Protein content of human blood platelets after 20 h vehicle incubation in platelet-rich plasma [1-256 of 4110]

Human platelet-rich plasma was kept with DMSO vehicle for 20 hours at 30 °C, and the platelets were then washed and lysed for proteomics. This is the untreated reference for a study of degrader compounds that remove tyrosine kinases from platelets. Platelets have no nucleus and make little new protein, so what they contain was largely set by their parent megakaryocytes.

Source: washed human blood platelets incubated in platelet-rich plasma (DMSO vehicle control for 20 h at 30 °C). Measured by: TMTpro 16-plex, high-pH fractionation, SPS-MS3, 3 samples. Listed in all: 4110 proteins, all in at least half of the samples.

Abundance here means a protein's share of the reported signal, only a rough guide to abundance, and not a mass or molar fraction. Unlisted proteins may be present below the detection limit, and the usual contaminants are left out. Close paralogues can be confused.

id	protein	share (ppm)
TLN1	Talin-1	24000
FLNA	Filamin-A	14000
VCL	Metavinculin	9800
MYH9	Myosin, heavy polypeptide 9, non-muscle, isoform CRA_a	8900
THBS1	Thrombospondin-1	6700
F13A1	Coagulation factor XIII A chain	4800
FGA	Fibrinogen alpha chain	4400
TUBA4A	Tubulin alpha-4A chain	4200
PLEC	Plectin	3900
ACTN1	Alpha-actinin-1	3900
FERMT3	Fermitin family homolog 3	3500
CAP1	Adenylyl cyclase-associated protein	3300
PFN1	Profilin-1	3200
FGB	Fibrinogen beta chain	3100
MACF1	Microtubule-actin cross-linking factor 1, isoforms 1/2/3/5	3000
ITGA2B	Integrin alpha-IIb	3000
TUBB1	Tubulin beta-1 chain	3000
CLTC	Clathrin heavy chain	3000
ILK	59 kDa serine/threonine-protein kinase	3000
D3JV41	C-X-C motif chemokine	3000
MMRN1	Multimerin-1	2900
ENO1	Alpha-enolase	2900
GAPDH	Glyceraldehyde-3-phosphate dehydrogenase	2800
HEL-S-15	Cofilin, non-muscle isoform	2700
VWF	von Willebrand factor	2700
HEL-S-30	Pyruvate kinase	2700
IQGAP2	IQ motif containing GTPase activating protein 2, isoform CRA_b	2600
HEL-S-89n	78 kDa glucose-regulated protein	2600
YWHAZ	Epididymis luminal protein 4	2600
DYNC1H1	Cytoplasmic dynein 1 heavy chain 1	2500
HEL-S-72p	Epididymis luminal protein 33	2500
MSN	Moesin	2500
ITGB3	Integrin beta-3	2400
LTBP1	Latent-transforming growth factor beta-binding protein 1	2400
A0A384MEF1	Actin-depolymerizing factor	2400
SPTBN1	Spectrin beta chain	2200
TUBB	Tubulin beta chain	2200
LRBA	Lipopolysaccharide-responsive and beige-like anchor protein	2100
DIAPH1	Protein diaphanous homolog 1	2000
F5	Coagulation factor V	2000
RAP1B	Ras-related protein Rap-1b	1900
ATP2A3	Sarcoplasmic/endoplasmic reticulum calcium ATPase 3	1900
CAVIN2	Caveolae-associated protein 2	1900
HEL-S-68p	Phosphoglycerate kinase	1800
EL52	Epididymis luminal secretory protein 52	1800
RSU1	Ras suppressor protein 1	1800
ROCK2	Rho-associated protein kinase	1800
TPM4	Tropomyosin alpha-4 chain	1800
WDR1	WD repeat domain 1, isoform CRA_a	1700
PPIA	Peptidyl-prolyl cis-trans isomerase A	1700
IDH2	Isocitrate dehydrogenase [NADP], mitochondrial	1700
VPS13C	Intermembrane lipid transfer protein VPS13C	1700
Q9BU08	CCT-epsilon	1700
A0A140VJJ6	Testicular tissue protein Li 70	1700
B3KQT9	Protein disulfide-isomerase	1700
TAGLN2	Transgelin-2	1700
UTRN	Utrophin	1700
HBB	Hemoglobin subunit beta	1600
VCP	Transitional endoplasmic reticulum ATPase	1600
Q59FD4	Hexokinase	1600
CNN2	Calponin	1600
SPTAN1	Spectrin alpha chain, non-erythrocytic 1	1600
HEL-S-125m	Epididymis luminal protein 35	1600
CAPN1	Calpain-1 catalytic subunit	1600
TPM3	Tropomyosin alpha-3 chain	1500
Q6B514	Septin	1500
HEL-S-87p	Fructose-bisphosphate aldolase	1500
PLEK	Pleckstrin	1500
CKAP5	Cytoskeleton-associated protein 5	1500
HEL-S-112	Epididymis secretory protein Li 112	1500
CALD1	Caldesmon	1400
P4HB	Protein disulfide-isomerase	1400
NEXN	Nexilin	1400
CORO1A	Coronin	1400
UGGT1	UDP-glucose:glycoprotein glucosyltransferase 1	1400
DNM1L	Dynamin-1-like protein	1400
MYL12B	Myosin regulatory light chain 12B	1400
B2RAR0	cDNA, FLJ95061, highly similar to Homo sapiens bridging integrator 2 (BIN2), mRNA	1400
CYFIP1	Cytoplasmic FMR1 interacting protein 1 isoform A	1300
PYGB	Glycogen phosphorylase, brain form	1300
LIMS1	LIM and senescent cell antigen-like-containing domain protein 1	1300
HSPD1	60 kDa chaperonin	1300
LDHB	L-lactate dehydrogenase B chain	1300
VPS13A	Intermembrane lipid transfer protein VPS13A	1300
AP1B1	AP-1 complex subunit beta-1	1300
MYO9B	Unconventional myosin-IXb	1300
ZZEF1	Zinc finger ZZ-type and EF-hand domain-containing protein 1	1300
ACLY	ATP-citrate synthase	1300
HADHA	Enoyl-CoA hydratase	1300
ITGA6	Integrin alpha-6	1300
COPA	Coatomer subunit alpha	1300
ATP2A2	P-type Ca(2+) transporter	1300
RPS27A	Ubiquitin-40S ribosomal protein S27a	1300
FASN	Fatty acid synthase	1300
EHD1	EH domain-containing protein 1	1200
C3	Complement C3	1200
ITPR1	Inositol 1,4,5-trisphosphate receptor	1200
UBR4	E3 ubiquitin-protein ligase UBR4	1200
DSTN	Destrin	1200
A0A384NL00	Glucose-6-phosphate 1-dehydrogenase	1200
TPM1	Tropomyosin 1 (Alpha), isoform CRA_f	1200
HSPB1	Heat shock protein beta-1	1200
ZYX	Zyxin	1200
PF4V1	Platelet factor 4 variant	1200
PLXNA4	Plexin-A4	1200
INF2	Inverted formin-2	1200
HEL-S-271	ATP synthase subunit beta	1100
CASS4	Cas scaffolding protein family member 4	1100
SPARC	SPARC	1100
PARVB	Beta-parvin	1100
PFKP	ATP-dependent 6-phosphofructokinase, platelet type	1100
CAND1	Cullin-associated NEDD8-dissociated protein 1	1100
I6NLS4	Phosphodiesterase	1100
AARS1	Alanine--tRNA ligase	1100
PPIF	Peptidyl-prolyl cis-trans isomerase F, mitochondrial	1100
PYGL	Glycogen phosphorylase, liver form	1100
UGP2	UTP--glucose-1-phosphate uridylyltransferase	1100
CANX	Calnexin	1100
HSPA1B	Heat shock 70 kDa protein 1B	1100
AP3D1	AP-3 complex subunit delta-1	1100
NCKAP1	Nck-associated protein 1	1100
DSP	Desmoplakin	1100
UBE1	Ubiquitin-activating enzyme E1	1100
TPP2	Tripeptidyl-peptidase 2	1100
STOM	Stomatin, isoform CRA_a	1100
WDR44	WD repeat-containing protein 44	1100
B4DIX0	cDNA FLJ50778, highly similar to Protein flightless-1 homolog	1100
RAB8A	Ras-related protein Rab-8A	1100
PRKCB	Protein kinase C beta type	1100
MYLK	Myosin light chain kinase, smooth muscle	1100
APP	Amyloid-beta A4 protein	1000
SEPTIN7	Septin-7	1000
Q8N7G1	Purine nucleoside phosphorylase	1000
TJP2	Tight junction protein 2 (Zona occludens 2), isoform CRA_a	1000
MTHFD1	C-1-tetrahydrofolate synthase, cytoplasmic	1000
PKHD1L1	Fibrocystin-L	1000
ARAP1	Arf-GAP with Rho-GAP domain, ANK repeat and PH domain-containing protein 1	1000
NBEAL2	Neurobeachin-like protein 2	1000
HEL2	Epididymis luminal protein 2	1000
ARHGAP45	ARHGAP45	1000
PSTPIP2	Proline-serine-threonine phosphatase-interacting protein 2	1000
HEL-S-21	Glutathione-dependent dehydroascorbate reductase	1000
IMMT	MICOS complex subunit MIC60	1000
CDC42BPB	Non-specific serine/threonine protein kinase	990
FN1	Fibronectin	990
HBA2	Hemoglobin subunit alpha	990
PRDX6	Peroxiredoxin-6	990
PTPN6	Tyrosine-protein phosphatase non-receptor type 6	990
STX11	Syntaxin-11	990
ATP5F1A	ATP synthase F(1) complex subunit alpha, mitochondrial	990
ARF3	ADP-ribosylation factor 3	990
A8K690	cDNA FLJ76863, highly similar to Homo sapiens stress-induced-phosphoprotein 1 (Hsp70/Hsp90-organizing protein) (STIP1), mRNA	970
EEA1	Early endosome antigen 1	970
ACTR3	Actin-like protein 3	960
UNC13D	Protein unc-13 homolog D	960
TMSB4X	Thymosin beta-4	960
VASP	Vasodilator-stimulated phosphoprotein isoform 2	960
KTN1	Kinectin 1 (Kinesin receptor), isoform CRA_a	960
RANBP5	RAN binding protein 5, isoform CRA_d	960
ERP70	Protein disulfide-isomerase A4	950
A0A1U9X8Y4	Chloride intracellular channel protein	940
PRKCD	Protein kinase C delta type	940
NCKAP1L	Nck-associated protein 1-like	940
YWHAH	Tyrosine 3-monooxygenase/tryptophan 5-monooxygenase activation protein, eta polypeptide, isoform CRA_b	940
COPG1	Coatomer subunit gamma-1	940
AP2A1	AP-2 complex subunit alpha-1	930
SLC2A3	Solute carrier family 2, facilitated glucose transporter member 3	930
HUWE1	HECT-type E3 ubiquitin transferase	930
DCTN1	Dynactin subunit 1	930
CCT8	T-complex protein 1 subunit theta	920
TAOK1	TAO kinase 1, isoform CRA_a	920
HEL-S-100n	CCT-beta	920
B4DZF2	cDNA FLJ59571, highly similar to Eukaryotic translation initiation factor 4gamma 2	910
LDHA	L-lactate dehydrogenase A chain	910
GPI	Glucose-6-phosphate isomerase	910
B2RDW0	cDNA, FLJ96792, highly similar to Homo sapiens calmodulin 2 (phosphorylase kinase, delta) (CALM2), mRNA	900
ITPR2	Inositol 1,4,5-trisphosphate-gated calcium channel ITPR2	900
HSPA4	Heat shock 70 kDa protein 4	890
B2R9K8	cDNA, FLJ94440, highly similar to Homo sapiens chaperonin containing TCP1, subunit 6A (zeta 1)(CCT6A), mRNA	890
B7Z4V2	75 kDa glucose-regulated protein	890
YARS	Tyrosine--tRNA ligase	880
STIM1	Stromal interaction molecule 1	880
MYCBP2	E3 ubiquitin-protein ligase MYCBP2	880
HEL-S-49	Triosephosphate isomerase	870
PGAM1	Phosphoglycerate mutase	870
EHD3	EH domain-containing protein 3	870
PRDX5	Peroxiredoxin-5, mitochondrial	870
B2R7R4	cDNA, FLJ93569, highly similar to Homo sapiens synaptotagmin-like 4 (granuphilin-a) (SYTL4), mRNA	870
APOA1	Apolipoprotein A-I	860
RAB27B	Ras-related protein Rab-27B	860
PDIA5	Protein disulfide-isomerase A5	860
EPS15	Epidermal growth factor receptor substrate 15	860
CCT4	T-complex protein 1 subunit delta	860
TAOK3	Serine/threonine-protein kinase TAO3	860
DOCK10	Dedicator of cytokinesis protein 10	860
ITGA2	Integrin alpha-2	860
CTTN	Src substrate cortactin	850
SERPINB1	Leukocyte elastase inhibitor	850
CAT	Catalase	840
ECPAS	Proteasome adapter and scaffold protein ECM29	840
SACM1L	Phosphatidylinositol-3-phosphatase SAC1	840
PGD	6-phosphogluconate dehydrogenase, decarboxylating	840
ERAP1	Endoplasmic reticulum aminopeptidase 1	840
PTPN12	Tyrosine-protein phosphatase non-receptor type 12	830
A9UK01	Rho GTPase activating protein	830
NNT	NAD(P) transhydrogenase, mitochondrial	820
ROCK1	Rho-associated protein kinase	820
B4DLV7	Rab GDP dissociation inhibitor	820
ASAP2	Arf-GAP with SH3 domain, ANK repeat and PH domain-containing protein 2	820
GP5	Platelet glycoprotein V	820
MAPRE2	Microtubule-associated protein RP/EB family member 2	810
COPB1	Coatomer subunit beta	810
MAP4	Microtubule-associated protein 4	810
APPL2	DCC-interacting protein 13-beta	810
A0A384P5T6	Epididymis secretory sperm binding protein	800
B4DV28	cDNA FLJ54170, highly similar to Cytosolic nonspecific dipeptidase	800
SOD1	Superoxide dismutase [Cu-Zn]	800
Q53H26	Beta-1 metal-binding globulin	790
KPNB1	Importin subunit beta-1	790
SLK	STE20-like serine/threonine-protein kinase	790
KIF5B	Kinesin-1 heavy chain	790
CLIP1	CAP-Gly domain-containing linker protein 1	790
LYN	Tyrosine-protein kinase Lyn	780
XPO1	Exportin-1	780
ARHGAP6	Rho GTPase-activating protein 6	770
DNM1	Dynamin GTPase	770
ALOX12	Polyunsaturated fatty acid lipoxygenase ALOX12	770
GP1BA	Platelet glycoprotein Ib alpha	770
SLMAP	Sarcolemmal membrane-associated protein	770
DAAM1	Disheveled-associated activator of morphogenesis 1	770
B3KN06	Coronin	770
UNC45A	Protein unc-45 homolog A	770
ITGB1	Integrin beta	770
DOCK11	Dedicator of cytokinesis protein 11	760
PGM1	Phosphoglucomutase-1	760
B2R659	cDNA, FLJ92803, highly similar to Homo sapiens hydroxysteroid (17-beta) dehydrogenase 4 (HSD17B4), mRNA	760
USP24	Ubiquitin carboxyl-terminal hydrolase 24	760
TUBA1C	Tubulin alpha chain	760
FAM62A	Family with sequence similarity 62 (C2 domain containing), member A, isoform CRA_b	760
B4DDF7	cDNA FLJ53296, highly similar to Serine/threonine-protein phosphatase 2A 65 kDa regulatory subunit A alpha isoform	760
PDIA6	Protein disulfide-isomerase A6	750
Q59H77	T-complex protein 1 subunit gamma	750
CAMK1	Calcium/calmodulin-dependent protein kinase I, isoform CRA_a	750
RHOA	Epididymis secretory sperm binding protein	750
KALRN	Non-specific serine/threonine protein kinase	750
KLC1	Kinesin light chain	740
SLC25A6	ADP/ATP translocase	740
TGFB1	Transforming growth factor beta	740
DOCK8	Dedicator of cytokinesis 8, isoform CRA_a	730
NAP1L1	Nucleosome assembly protein 1-like 1, isoform CRA_b	730
IDH1	Isocitrate dehydrogenase [NADP] cytoplasmic	730
PCSK6	Proprotein convertase subtilisin/kexin type 6, isoform CRA_f	730
RRBP1	p180/ribosome receptor	730
COPB2	Coatomer subunit beta'	730
PARK7	Parkinson disease protein 7	720
EIF4G1	Eukaryotic translation initiation factor 4 gamma 1	720

The top of the list is dominated by the actin cytoskeleton and adhesion machinery: talin-1, filamin-A, vinculin, non-muscle myosin IIA and kindlin-3 (FERMT3), together with integrin αIIbβ3. Alpha-granule cargo is also prominent, including thrombospondin-1, multimerin-1, von Willebrand factor, factor V and a CXC chemokine. Albumin and apolipoprotein B are plasma proteins carried over from the incubation in plasma, and fibrinogen can come from both plasma and the granules.